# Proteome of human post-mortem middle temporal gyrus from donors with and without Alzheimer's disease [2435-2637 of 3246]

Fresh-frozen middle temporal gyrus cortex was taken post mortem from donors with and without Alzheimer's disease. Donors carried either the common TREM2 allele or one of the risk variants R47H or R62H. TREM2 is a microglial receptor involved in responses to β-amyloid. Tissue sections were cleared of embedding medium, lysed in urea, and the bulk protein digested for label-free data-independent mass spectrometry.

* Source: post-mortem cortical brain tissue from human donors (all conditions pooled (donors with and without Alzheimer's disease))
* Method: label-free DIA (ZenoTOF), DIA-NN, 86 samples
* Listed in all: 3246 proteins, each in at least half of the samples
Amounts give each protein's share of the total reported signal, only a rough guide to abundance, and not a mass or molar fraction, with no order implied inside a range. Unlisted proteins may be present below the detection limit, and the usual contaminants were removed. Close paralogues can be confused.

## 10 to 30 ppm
* ACACA Acetyl-CoA carboxylase 1 [Q13085]
* ACAN Aggrecan core protein [P16112]
* ADAR Double-stranded RNA-specific adenosine deaminase [P55265]
* ADGRL3 Adhesion G protein-coupled receptor L3 [Q9HAR2]
* ADSL Adenylosuccinate lyase [P30566]
* AFDN Afadin [P55196]
* AGO1 Protein argonaute-1 [Q9UL18]
* AIDA Axin interactor, dorsalization-associated protein [Q96BJ3]
* AJM1 Apical junction component 1 homolog [C9J069]
* ANK1 Ankyrin-1 [P16157]
* ANP32E Acidic leucine-rich nuclear phosphoprotein 32 family member E [Q9BTT0]
* AP1S1 AP-1 complex subunit sigma-1A [P61966]
* APBB1 Amyloid beta precursor protein binding family B member 1 [O00213]
* APLP1 Amyloid beta precursor like protein 1 [P51693]
* ARHGAP21 Rho GTPase-activating protein 21 [Q5T5U3]
* ARHGAP32 Rho GTPase-activating protein 32 [A7KAX9]
* ARHGAP5 Rho GTPase-activating protein 5 [Q13017]
* ARL1 ADP-ribosylation factor-like protein 1 [P40616]
* ASL Argininosuccinate lyase [P04424]
* ASRGL1 Isoaspartyl peptidase/L-asparaginase [Q7L266]
* ATP6V1G1 V-type proton ATPase subunit G 1 [O75348]
* ATP9A Probable phospholipid-transporting ATPase IIA [O75110]
* BABAM1 BRISC and BRCA1-A complex member 1 [Q9NWV8]
* BRSK2 Serine/threonine-protein kinase BRSK2 [Q8IWQ3]
* C2CD2L Phospholipid transfer protein C2CD2L [O14523]
* C4B Complement C4-B [P0C0L5]
* CALD1 Caldesmon [Q05682]
* CAVIN2 Caveolae-associated protein 2 [O95810]
* CBX3 Chromobox protein homolog 3 [Q13185]
* CCDC93 Coiled-coil domain-containing protein 93 [Q567U6]
* CHMP7 Charged multivesicular body protein 7 [Q8WUX9]
* CISD2 CDGSH iron-sulfur domain-containing protein 2 [Q8N5K1]
* CNN1 Calponin-1 [P51911]
* COL6A3 Collagen alpha-3(VI) chain [P12111]
* COPG1 Coatomer subunit gamma-1 [Q9Y678]
* CPNE2 Copine-2 [Q96FN4]
* DCN Decorin [P07585]
* DDX46 Probable ATP-dependent RNA helicase DDX46 [Q7L014]
* DENND10 DENN domain-containing protein 10 [Q8TCE6]
* DGKG Diacylglycerol kinase gamma [P49619]
* DLGAP2 Disks large-associated protein 2 [Q9P1A6]
* DMWD Dystrophia myotonica WD repeat-containing protein [Q09019]
* DNAJB11 DnaJ homolog subfamily B member 11 [Q9UBS4]
* DNAJC7 DnaJ homolog subfamily C member 7 [Q99615]
* DRAP1 Dr1-associated corepressor [Q14919]
* DTYMK Thymidylate kinase [P23919]
* ECI1 Enoyl-CoA delta isomerase 1, mitochondrial [P42126]
* EIF2B3 Translation initiation factor eIF2B subunit gamma [Q9NR50]
* EIF3K Eukaryotic translation initiation factor 3 subunit K [Q9UBQ5]
* ELMO1 Engulfment and cell motility protein 1 [Q92556]
* ERI3 ERI1 exoribonuclease 3 [O43414]
* ETHE1 Persulfide dioxygenase ETHE1, mitochondrial [O95571]
* EVL Ena/VASP-like protein [Q9UI08]
* FAF1 FAS-associated factor 1 [Q9UNN5]
* FAIM2 Protein lifeguard 2 [Q9BWQ8]
* FAM131B Protein FAM131B [Q86XD5]
* FAM169A Soluble lamin-associated protein of 75 kDa [Q9Y6X4]
* FAM177A1 Protein FAM177A1 [Q8N128]
* FLNB Filamin-B [O75369]
* FUBP3 Far upstream element-binding protein 3 [Q96I24]
* GBE1 1,4-alpha-glucan-branching enzyme [Q04446]
* GCLM Glutamate--cysteine ligase regulatory subunit [P48507]
* GGA1 ADP-ribosylation factor-binding protein GGA1 [Q9UJY5]
* GGH Gamma-glutamyl hydrolase [Q92820]
* GIT2 ARF GTPase-activating protein GIT2 [Q14161]
* GMPPA Mannose-1-phosphate guanylyltransferase regulatory subunit alpha [Q96IJ6]
* GORASP2 Golgi reassembly-stacking protein 2 [Q9H8Y8]
* GPRC5B G-protein coupled receptor family C group 5 member B [Q9NZH0]
* GRM2 Metabotropic glutamate receptor 2 [Q14416]
* HABP4 Intracellular hyaluronan-binding protein 4 [Q5JVS0]
* HACD3 Very-long-chain (3R)-3-hydroxyacyl-CoA dehydratase 3 [Q9P035]
* HBG2 Hemoglobin subunit gamma-2 [P69892]
* HDAC2 Histone deacetylase 2 [Q92769]
* HDHD3 Haloacid dehalogenase-like hydrolase domain-containing protein 3 [Q9BSH5]
* HERC4 Probable E3 ubiquitin-protein ligase HERC4 [Q5GLZ8]
* HNMT Histamine N-methyltransferase [P50135]
* HSCB Iron-sulfur cluster co-chaperone protein HscB [Q8IWL3]
* HSD17B8 (3R)-3-hydroxyacyl-CoA dehydrogenase [Q92506]
* HSPG2 Basement membrane-specific heparan sulfate proteoglycan core protein [P98160]
* IFIT1 Antiviral innate immune response effector IFIT1 [P09914]
* INPP5A Inositol polyphosphate-5-phosphatase A [Q14642]
* KAZN Kazrin [Q674X7]
* KPNA3 Importin subunit alpha-4 [O00505]
* KYAT1 Kynurenine--oxoglutarate transaminase 1 [Q16773]
* L2HGDH L-2-hydroxyglutarate dehydrogenase, mitochondrial [Q9H9P8]
* LAMP2 Lysosome-associated membrane glycoprotein 2 [P13473]
* LIMS1 LIM and senescent cell antigen-like-containing domain protein 1 [P48059]
* LINGO1 Leucine-rich repeat and immunoglobulin-like domain-containing nogo receptor-interacting protein 1 [Q96FE5]
* LMO7 LIM domain only protein 7 [Q8WWI1]
* LSM3 U6 snRNA-associated Sm-like protein LSm3 [P62310]
* LUZP1 Leucine zipper protein 1 [Q86V48]
* LYSMD2 LysM and putative peptidoglycan-binding domain-containing protein 2 [Q8IV50]
* MACROD2 ADP-ribose glycohydrolase MACROD2 [A1Z1Q3]
* MAGI2 Membrane-associated guanylate kinase, WW and PDZ domain-containing protein 2 [Q86UL8]
* MEAK7 MTOR-associated protein MEAK7 [Q6P9B6]
* METAP1 Methionine aminopeptidase 1 [P53582]
* METTL26 Methyltransferase-like 26 [Q96S19]
* MLST8 Target of rapamycin complex subunit LST8 [Q9BVC4]
* MMAB Corrinoid adenosyltransferase MMAB [Q96EY8]
* MRPL58 Large ribosomal subunit protein mL62 [Q14197]
* MRPS31 Small ribosomal subunit protein mS31 [Q92665]
* MTMR10 Myotubularin-related protein 10 [Q9NXD2]
* MTMR9 Myotubularin-related protein 9 [Q96QG7]
* NCS1 Neuronal calcium sensor 1 [P62166]
* NDEL1 Nuclear distribution protein nudE-like 1 [Q9GZM8]
* NDUFB2 NADH dehydrogenase [ubiquinone] 1 beta subcomplex subunit 2, mitochondrial [O95178]
* NIBAN2 Protein Niban 2 [Q96TA1]
* NKIRAS1 NF-kappa-B inhibitor-interacting Ras-like protein 1 [Q9NYS0]
* NLGN2 Neuroligin-2 [Q8NFZ4]
* NT5C2 Cytosolic purine 5'-nucleotidase [P49902]
* NTRK2 BDNF/NT-3 growth factors receptor [Q16620]
* NUCKS1 Nuclear ubiquitous casein and cyclin-dependent kinase substrate 1 [Q9H1E3]
* OGFR Opioid growth factor receptor [Q9NZT2]
* OXSR1 Serine/threonine-protein kinase OSR1 [O95747]
* PCYOX1L Prenylcysteine oxidase 1-like [Q8NBM8]
* PDE4D 3',5'-cyclic-AMP phosphodiesterase 4D [Q08499]
* PDF Peptide deformylase, mitochondrial [Q9HBH1]
* PDK1 [Pyruvate dehydrogenase (acetyl-transferring)] kinase isozyme 1, mitochondrial [Q15118]
* PEX19 Peroxisomal biogenesis factor 19 [P40855]
* PGM3 Phosphoacetylglucosamine mutase [O95394]
* PGP Glycerol-3-phosphate phosphatase [A6NDG6]
* PHF5A PHD finger-like domain-containing protein 5A [Q7RTV0]
* PICK1 PRKCA-binding protein [Q9NRD5]
* PMM1 Phosphomannomutase 1 [Q92871]
* PNPLA6 Patatin-like phospholipase domain-containing protein 6 [Q8IY17]
* PNPO Pyridoxine-5'-phosphate oxidase [Q9NVS9]
* PPIG Peptidyl-prolyl cis-trans isomerase G [Q13427]
* PPM1A Protein phosphatase 1A [P35813]
* PPP1R14A Protein phosphatase 1 regulatory subunit 14A [Q96A00]
* PPP2CA Serine/threonine-protein phosphatase 2A catalytic subunit alpha isoform [P67775]
* PPP2R2D Serine/threonine-protein phosphatase 2A 55 kDa regulatory subunit B delta isoform [Q66LE6]
* PRCP Lysosomal Pro-X carboxypeptidase [P42785]
* PRKCD Protein kinase C delta type [Q05655]
* PRPF8 Pre-mRNA-processing-splicing factor 8 [Q6P2Q9]
* PRPS2 Ribose-phosphate pyrophosphokinase 2 [P11908]
* PSD PH and SEC7 domain-containing protein 1 [A5PKW4]
* PTBP1 Polypyrimidine tract-binding protein 1 [P26599]
* PTP4A2 Protein tyrosine phosphatase type IVA 2 [Q12974]
* PTPRE Receptor-type tyrosine-protein phosphatase epsilon [P23469]
* PUF60 Poly(U)-binding-splicing factor PUF60 [Q9UHX1]
* RAB4A Ras-related protein Rab-4A [P20338]
* RAB8A Ras-related protein Rab-8A [P61006]
* RABL3 Rab-like protein 3 [Q5HYI8]
* RALB Ras-related protein Ral-B [P11234]
* RASA1 Ras GTPase-activating protein 1 [P20936]
* RBM14 RNA-binding protein 14 [Q96PK6]
* RDH13 Retinol dehydrogenase 13 [Q8NBN7]
* RFTN1 Raftlin [Q14699]
* RHOC Rho-related GTP-binding protein RhoC [P08134]
* RPS6KA5 Ribosomal protein S6 kinase alpha-5 [O75582]
* RRAGC Ras-related GTP-binding protein C [Q9HB90]
* RRAS Ras-related protein R-Ras [P10301]
* S100A10 Protein S100-A10 [P60903]
* SAMHD1 Deoxynucleoside triphosphate triphosphohydrolase SAMHD1 [Q9Y3Z3]
* SART3 Spliceosome associated factor 3, U4/U6 recycling protein [Q15020]
* SEPTIN10 Septin-10 [Q9P0V9]
* SERPINB9 Serpin B9 [P50453]
* SF3A3 Splicing factor 3A subunit 3 [Q12874]
* SGSM1 Small G protein signaling modulator 1 [Q2NKQ1]
* SHANK2 SH3 and multiple ankyrin repeat domains protein 2 [Q9UPX8]
* SLC25A18 Mitochondrial glutamate carrier 2 [Q9H1K4]
* SLC25A25 Mitochondrial adenyl nucleotide antiporter SLC25A25 [Q6KCM7]
* SLC30A3 Probable proton-coupled zinc antiporter SLC30A3 [Q99726]
* SLC39A10 Zinc transporter ZIP10 [Q9ULF5]
* SNF8 Vacuolar-sorting protein SNF8 [Q96H20]
* SNU13 NHP2-like protein 1 [P55769]
* SPART Spartin [Q8N0X7]
* SPIRE1 Protein spire homolog 1 [Q08AE8]
* SQOR Sulfide:quinone oxidoreductase, mitochondrial [Q9Y6N5]
* SRP68 Signal recognition particle subunit SRP68 [Q9UHB9]
* SRPK2 SRSF protein kinase 2 [P78362]
* SRSF11 Serine/arginine-rich splicing factor 11 [Q05519]
* SSR4 Translocon-associated protein subunit delta [P51571]
* SSRP1 FACT complex subunit SSRP1 [Q08945]
* STAM2 Signal transducing adapter molecule 2 [O75886]
* STAT3 Signal transducer and activator of transcription 3 [P40763]
* STK38L Serine/threonine-protein kinase 38-like [Q9Y2H1]
* STXBP5L Syntaxin-binding protein 5-like [Q9Y2K9]
* TBC1D15 TBC1 domain family member 15 [Q8TC07]
* TBK1 Serine/threonine-protein kinase TBK1 [Q9UHD2]
* TCP11L1 T-complex protein 11-like protein 1 [Q9NUJ3]
* TIAM2 Rho guanine nucleotide exchange factor TIAM2 [Q8IVF5]
* TIMM10B Mitochondrial import inner membrane translocase subunit Tim10 B [Q9Y5J6]
* TMEM11 Transmembrane protein 11, mitochondrial [P17152]
* TMEM263 Transmembrane protein 263 [Q8WUH6]
* TNPO2 Transportin-2 [O14787]
* TOMM34 Mitochondrial import receptor subunit TOM34 [Q15785]
* TPD52L1 Tumor protein D53 [Q16890]
* TRAPPC10 Trafficking protein particle complex subunit 10 [P48553]
* TRIO Triple functional domain protein [O75962]
* TSC22D4 TSC22 domain family protein 4 [Q9Y3Q8]
* TTC9B Tetratricopeptide repeat protein 9B [Q8N6N2]
* TXN Thioredoxin [P10599]
* UBR4 E3 ubiquitin-protein ligase UBR4 [Q5T4S7]
* UMPS Uridine 5'-monophosphate synthase [P11172]
* USP10 Ubiquitin carboxyl-terminal hydrolase 10 [Q14694]
* VPS11 Vacuolar protein sorting-associated protein 11 homolog [Q9H270]
* WASH3P Putative WAS protein family homolog 3 [C4AMC7]
* WDFY1 WD repeat and FYVE domain-containing protein 1 [Q8IWB7]
* WNK2 Serine/threonine-protein kinase WNK2 [Q9Y3S1]
* YJEFN3 YjeF N-terminal domain-containing protein 3 [A6XGL0]
* ZC2HC1A Zinc finger C2HC domain-containing protein 1A [Q96GY0]
* ZYX Zyxin [Q15942]